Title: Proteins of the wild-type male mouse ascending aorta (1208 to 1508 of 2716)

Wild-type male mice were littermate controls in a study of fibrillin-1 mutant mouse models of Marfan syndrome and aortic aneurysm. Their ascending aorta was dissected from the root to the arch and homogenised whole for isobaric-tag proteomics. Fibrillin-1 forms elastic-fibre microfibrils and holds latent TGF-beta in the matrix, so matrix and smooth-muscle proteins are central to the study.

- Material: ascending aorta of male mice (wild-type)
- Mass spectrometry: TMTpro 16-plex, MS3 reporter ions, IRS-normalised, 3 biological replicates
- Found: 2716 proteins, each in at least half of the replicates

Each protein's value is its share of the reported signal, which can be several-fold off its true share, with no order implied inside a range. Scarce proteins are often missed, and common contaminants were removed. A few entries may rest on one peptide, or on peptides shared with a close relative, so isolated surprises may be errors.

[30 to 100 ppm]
Aars1 (Alanine--tRNA ligase, cytoplasmic); Abcc9 (ATP-binding cassette sub-family C member 9); Abcd3 (ATP-binding cassette sub-family D member 3); Acad8 (Isobutyryl-CoA dehydrogenase, mitochondrial); Acp1 (Low molecular weight phosphotyrosine protein phosphatase); Add3 (Gamma-adducin); Adss2 (Adenylosuccinate synthetase isozyme 2); Aimp2 (Aminoacyl tRNA synthase complex-interacting multifunctional protein 2); Aip (AH receptor-interacting protein); Ak2 (Adenylate kinase 2, mitochondrial); Aldh1l2 (Mitochondrial 10-formyltetrahydrofolate dehydrogenase); Aldh9a1 (4-trimethylaminobutyraldehyde dehydrogenase); Alox12 (Polyunsaturated fatty acid lipoxygenase ALOX12); Anp32a (Acidic leucine-rich nuclear phosphoprotein 32 family member A); Ap1g1 (AP-1 complex subunit gamma-1); Ap1m1 (AP-1 complex subunit mu-1); Ap3d1 (AP-3 complex subunit delta-1); Ap3m1 (AP-3 complex subunit mu-1).
Apip (Methylthioribulose-1-phosphate dehydratase); Appl1 (DCC-interacting protein 13-alpha); Arf5 (ADP-ribosylation factor 5); Arhgef1 (Rho guanine nucleotide exchange factor 1); Arhgef17 (Rho guanine nucleotide exchange factor 17); Arhgef2 (Rho guanine nucleotide exchange factor 2); Atad1 (Outer mitochondrial transmembrane helix translocase); Atad3a (ATPase family AAA domain-containing protein 3A); Atp1b1 (Sodium/potassium-transporting ATPase subunit beta-1); Atp5f1d (ATP synthase F(1) complex subunit delta, mitochondrial); Atp6v0a1 (V-type proton ATPase 116 kDa subunit a 1); Atp6v0d1 (V-type proton ATPase subunit d 1); Bin1 (Myc box-dependent-interacting protein 1); Bsg (Basigin); Bzw1 (eIF5-mimic protein 2); Cbr1 (Carbonyl reductase [NADPH] 1); Cisd3 (CDGSH iron-sulfur domain-containing protein 3, mitochondrial); Cmpk1 (UMP-CMP kinase).
Col4a3 (Collagen alpha-3(IV) chain); Colgalt1 (Procollagen galactosyltransferase 1); Cops5 (COP9 signalosome complex subunit 5); Coq6 (Ubiquinone biosynthesis monooxygenase COQ6, mitochondrial); Cox5a (Cytochrome c oxidase subunit 5A, mitochondrial); Cr1l (Complement component receptor 1-like protein); Csnk1a1 (Casein kinase I isoform alpha); Csnk2a1 (Casein kinase II subunit alpha); Cul3 (Cullin-3); Cyb5r1 (NADH-cytochrome b5 reductase 1); Dctn4 (Dynactin subunit 4); Dek (Protein DEK); Dnajb1 (DnaJ homolog subfamily B member 1); Dnajc11 (DnaJ homolog subfamily C member 11); Dnajc3 (DnaJ homolog subfamily C member 3); Dpm1 (Dolichol-phosphate mannosyltransferase subunit 1); Ecpas (Proteasome adapter and scaffold protein ECM29); Efhd1 (EF-hand domain-containing protein D1).
Efhd2 (EF-hand domain-containing protein D2); Ehbp1l1 (EH domain-binding protein 1-like protein 1); Eif2a (Eukaryotic translation initiation factor 2A); Eif3d (Eukaryotic translation initiation factor 3 subunit D); Eif3h (Eukaryotic translation initiation factor 3 subunit H); Eif3m (Eukaryotic translation initiation factor 3 subunit M); Eif5 (Eukaryotic translation initiation factor 5); Eif5b (Eukaryotic translation initiation factor 5B); Emb (Embigin); Emc7 (Endoplasmic reticulum membrane protein complex subunit 7); Emc8 (ER membrane protein complex subunit 8); Enpep (Glutamyl aminopeptidase); Enpp3 (Ectonucleotide pyrophosphatase/phosphodiesterase family member 3); Epb42 (Protein 4.2); Epdr1 (Mammalian ependymin-related protein 1); Epn2 (Epsin-2); Ergic1 (Endoplasmic reticulum-Golgi intermediate compartment protein 1); Ethe1 (Persulfide dioxygenase ETHE1, mitochondrial).
Exoc2 (Exocyst complex component 2); Exoc5 (Exocyst complex component 5); Fam114a1 (Protein Noxp20); Fam3c (Protein FAM3C); Fbn2 (Fibrillin-2); Fech (Ferrochelatase, mitochondrial); Fhl3 (Four and a half LIM domains protein 3); Fis1 (Mitochondrial fission 1 protein); Fkbp10 (Peptidyl-prolyl cis-trans isomerase FKBP10); Fmo5 (Flavin-containing monooxygenase 5); Fn3krp (Ketosamine-3-kinase); Gars1 (Glycine--tRNA ligase); Glrx3 (Glutaredoxin-3); Gna13 (Guanine nucleotide-binding protein subunit alpha-13); Gnao1 (Guanine nucleotide-binding protein G(o) subunit alpha); Gnaq (Guanine nucleotide-binding protein G(q) subunit alpha); Gnb4 (Guanine nucleotide-binding protein subunit beta-4); Golga3 (Golgin subfamily A member 3).
Golgb1 (Golgi autoantigen, golgin subfamily b, macrogolgin 1); Gp1ba (Platelet glycoprotein Ib alpha chain); Gpc4 (Glypican-4); Gps1 (COP9 signalosome complex subunit 1); Grhpr (Glyoxylate reductase/hydroxypyruvate reductase); Gsr (Glutathione reductase, mitochondrial); Gstm5 (Glutathione S-transferase Mu 5); Gstz1 (Maleylacetoacetate isomerase); H3-5 (Histone H3.3C); H6pd (GDH/6PGL endoplasmic bifunctional protein); Hcfc1 (Host cell factor 1); Hdhd2 (Haloacid dehalogenase-like hydrolase domain-containing protein 2); Hexa (Beta-hexosaminidase subunit alpha); Hgs (Hepatocyte growth factor-regulated tyrosine kinase substrate); Hk2 (Hexokinase-2); Hm13 (Signal peptide peptidase); Hmgcs2 (Hydroxymethylglutaryl-CoA synthase, mitochondrial); Hnrnph3 (Heterogeneous nuclear ribonucleoprotein H3).
Hnrnpul1 (Heterogeneous nuclear ribonucleoprotein U-like protein 1); Hook3 (Protein Hook homolog 3); Hprt1 (Hypoxanthine-guanine phosphoribosyltransferase); Hspa4l (Heat shock 70 kDa protein 4L); Iars1 (Isoleucine--tRNA ligase, cytoplasmic); Icam1 (Intercellular adhesion molecule 1); Igha (Immunoglobulin heavy constant alpha); Ilf2 (Interleukin enhancer-binding factor 2); Ipo8 (Importin-8); Ist1 (IST1 homolog); Isyna1 (Inositol-3-phosphate synthase 1); Itga7 (Integrin alpha-7); Itih2 (Inter-alpha-trypsin inhibitor heavy chain H2); Kank1 (KN motif and ankyrin repeat domains 1); Kdsr (3-ketodihydrosphingosine reductase); Kidins220 (Kinase D-interacting substrate 220); Kyat3 (Kynurenine--oxoglutarate transaminase 3); Lamp2 (Lysosome-associated membrane glycoprotein 2).
Lars1 (Leucine--tRNA ligase, cytoplasmic); Lclat1 (Lysocardiolipin acyltransferase 1); Lrrc57 (Leucine-rich repeat-containing protein 57); Luc7l2 (Putative RNA-binding protein Luc7-like 2); Macrod1 (ADP-ribose glycohydrolase MACROD1); Magoh (Protein mago nashi homolog); Magt1 (Dolichyl-diphosphooligosaccharide--protein glycosyltransferase subunit MAGT1); Man2c1 (Alpha-mannosidase 2C1); Manf (Mesencephalic astrocyte-derived neurotrophic factor); Map1s (Microtubule-associated protein 1S); Map2k1 (Dual specificity mitogen-activated protein kinase kinase 1); Map3k20 (Mitogen-activated protein kinase kinase kinase 20); Mapk1 (Mitogen-activated protein kinase 1); Mapre1 (Microtubule-associated protein RP/EB family member 1); Mcur1 (Mitochondrial calcium uniporter regulator 1); Mfn2 (Mitofusin-2); Mgll (Monoglyceride lipase); Mpc1 (Mitochondrial pyruvate carrier 1).
Msi2 (RNA-binding protein Musashi homolog 2); Mta2 (Metastasis-associated protein MTA2); Mtch1 (Mitochondrial carrier homolog 1); Mthfd1l (Monofunctional C1-tetrahydrofolate synthase, mitochondrial); Mtnd1 (NADH-ubiquinone oxidoreductase chain 1); Mtor (Serine/threonine-protein kinase mTOR); Myadm (Myeloid-associated differentiation marker); Mybbp1a (Myb-binding protein 1A); Myef2 (Myelin expression factor 2); Myh14 (Myosin-14); Naca (Nascent polypeptide-associated complex subunit alpha, muscle-specific form); Nampt (Nicotinamide phosphoribosyltransferase); Ncald (Neurocalcin-delta); Ndufa12 (NADH dehydrogenase [ubiquinone] 1 alpha subcomplex subunit 12); Ndufb4 (NADH dehydrogenase [ubiquinone] 1 beta subcomplex subunit 4); Ndufc2 (NADH dehydrogenase [ubiquinone] 1 subunit C2); Ndufs8 (NADH dehydrogenase [ubiquinone] iron-sulfur protein 8, mitochondrial); Nes (Nestin).
Nme1 (Nucleoside diphosphate kinase A); Nop56 (Nucleolar protein 56); Nucb2 (Nucleobindin-2); Osbpl3 (Oxysterol-binding protein-related protein 3); Otogl (Otogelin-like protein); P03987 (Ig gamma-3 chain C region); Pam (Peptidyl-glycine alpha-amidating monooxygenase); Papln (Papilin); Parp1 (Poly [ADP-ribose] polymerase 1); Pcmt1 (Protein-L-isoaspartate(D-aspartate) O-methyltransferase); Pcolce (Procollagen C-endopeptidase enhancer 1); Pdcd10 (Programmed cell death protein 10); Pdxdc1 (Pyridoxal-dependent decarboxylase domain-containing protein 1); Pi4ka (Phosphatidylinositol 4-kinase alpha); Pip4k2a (Phosphatidylinositol 5-phosphate 4-kinase type-2 alpha); Plekho2 (Pleckstrin homology domain-containing family O member 2); Plxdc2 (Plexin domain-containing protein 2); Pmm2 (Phosphomannomutase 2).
Podn (Podocan); Ppp1r12c (Protein phosphatase 1 regulatory subunit 12C); Ppp1r9b (Neurabin-2); Ppp2r5a (Serine/threonine-protein phosphatase 2A 56 kDa regulatory subunit alpha isoform); Preb (Guanine nucleotide-exchange factor SEC12); Prep (Prolyl endopeptidase); Prkag1 (5'-AMP-activated protein kinase subunit gamma-1); Prps1 (Ribose-phosphate pyrophosphokinase 1); Prrc1 (Protein PRRC1); Psmb2 (Proteasome subunit beta type-2); Psmb3 (Proteasome subunit beta type-3); Psmd14 (26S proteasome non-ATPase regulatory subunit 14); Pspc1 (Paraspeckle component 1); Ptk2 (Focal adhesion kinase 1); Puf60 (Poly(U)-binding-splicing factor PUF60); Rab12 (Ras-related protein Rab-12); Rab27a (Ras-related protein Rab-27A); Rab34 (Ras-related protein Rab-34).
Rab3d (Ras-related protein Rab-3D); Rab5a (Ras-related protein Rab-5A); Rab6a (Ras-related protein Rab-6A); Rad23b (UV excision repair protein RAD23 homolog B); Ranbp1 (Ran-specific GTPase-activating protein); Ranbp2 (E3 SUMO-protein ligase RanBP2); Rdh11 (Retinol dehydrogenase 11); Rexo2 (Oligoribonuclease, mitochondrial); Rheb (GTP-binding protein Rheb); Rhog (Rho-related GTP-binding protein RhoG); Rpl36 (Large ribosomal subunit protein eL36); Rplp2 (Large ribosomal subunit protein P2); Rps28 (Small ribosomal subunit protein eS28); Ruvbl2 (RuvB-like 2); Sar1a (Small COPII coat GTPase SAR1A); Sbds (Ribosome maturation protein SBDS); Scp2 (Sterol carrier protein 2); Sec11a (Signal peptidase complex catalytic subunit SEC11A).
Sec22b (Vesicle-trafficking protein SEC22b); Sec23ip (SEC23-interacting protein); Sec63 (Translocation protein SEC63 homolog); Selenof (Selenoprotein F); Sepsecs (O-phosphoseryl-tRNA(Sec) selenium transferase); Serinc3 (Serine incorporator 3); Sf3b6 (Splicing factor 3B subunit 6); Sfxn1 (Sideroflexin-1); Sgca (Alpha-sarcoglycan); Sh3gl1 (Endophilin-A2); Sh3glb1 (Endophilin-B1); Skic8 (Superkiller complex protein 8); Slc12a4 (Solute carrier family 12 member 4); Slc16a1 (Monocarboxylate transporter 1); Slc27a1 (Long-chain fatty acid transport protein 1); Slc29a1 (Equilibrative nucleoside transporter 1); Slc2a1 (Solute carrier family 2, facilitated glucose transporter member 1); Slc43a1 (Large neutral amino acids transporter small subunit 3).
Slk (STE20-like serine/threonine-protein kinase); Smarca5 (SWI/SNF-related matrix-associated actin-dependent regulator of chromatin subfamily A member 5); Sncg (Gamma-synuclein); Snrnp70 (U1 small nuclear ribonucleoprotein 70 kDa); Snrpa1 (U2 small nuclear ribonucleoprotein A'); Snrpb (Small nuclear ribonucleoprotein-associated protein B); Snrpd3 (Small nuclear ribonucleoprotein Sm D3); Snx1 (Sorting nexin-1); Snx6 (Sorting nexin-6); Spag9 (C-Jun-amino-terminal kinase-interacting protein 4); Sparcl1 (SPARC-like protein 1); Srp72 (Signal recognition particle subunit SRP72); Srrt (Serrate RNA effector molecule homolog); Srsf1 (Serine/arginine-rich splicing factor 1); Ssrp1 (FACT complex subunit SSRP1); Stbd1 (Starch-binding domain-containing protein 1); Steap3 (Metalloreductase STEAP3); Strn3 (Striatin-3).
Stx12 (Syntaxin-12); Sulf1 (Extracellular sulfatase Sulf-1); Supt16h (FACT complex subunit SPT16); Supt5h (Transcription elongation factor SPT5); Syne2 (Nesprin-2); Talpid3 (Protein TALPID3); Tecr (Very-long-chain enoyl-CoA reductase); Tfam (Transcription factor A, mitochondrial); Thrap3 (Thyroid hormone receptor-associated protein 3); Timp3 (Metalloproteinase inhibitor 3); Tln2 (Talin-2); Tmed4 (Transmembrane emp24 domain-containing protein 4); Tmem33 (Transmembrane protein 33); Tmem38b (Trimeric intracellular cation channel type B); Tmem65 (Transmembrane protein 65); Tmod3 (Tropomodulin-3); Tmx1 (Thioredoxin-related transmembrane protein 1); Tnc (Tenascin).
Tnpo1 (Transportin-1); Top1 (DNA topoisomerase 1); Tor1aip1 (Torsin-1A-interacting protein 1); Tpd52l2 (Tumor protein D54); Tpp1 (Tripeptidyl-peptidase 1); Tpp2 (Tripeptidyl-peptidase 2); Tpr (Nucleoprotein TPR); Tra2b (Transformer-2 protein homolog beta); Trim47 (E3 ubiquitin-protein ligase TRIM47); Trio (Triple functional domain protein); Tsn (Translin); Tspan9 (Tetraspanin-9); Tst (Thiosulfate sulfurtransferase); Tuba1a (Tubulin alpha-1A chain); Tuba1c (Tubulin alpha-1C chain); Tubb1 (Tubulin beta-1 chain); U2af2 (Splicing factor U2AF 65 kDa subunit); Uaca (Uveal autoantigen with coiled-coil domains and ankyrin repeats).
Uba2 (SUMO-activating enzyme subunit 2); Ube2l3 (Ubiquitin-conjugating enzyme E2 L3); Ufl1 (E3 UFM1-protein ligase 1); Uqcr10 (Cytochrome b-c1 complex subunit 9); Usp7 (Ubiquitin carboxyl-terminal hydrolase 7); Vps25 (Vacuolar protein-sorting-associated protein 25); Vps26a (Vacuolar protein sorting-associated protein 26A); Vwa8 (von Willebrand factor A domain-containing protein 8); Wls (Protein wntless homolog); Ybx1 (Y-box-binding protein 1); Zbtb20 (Zinc finger and BTB domain-containing protein 20); Zc2hc1a (Zinc finger C2HC domain-containing protein 1A); Znf207 (BUB3-interacting and GLEBS motif-containing protein ZNF207).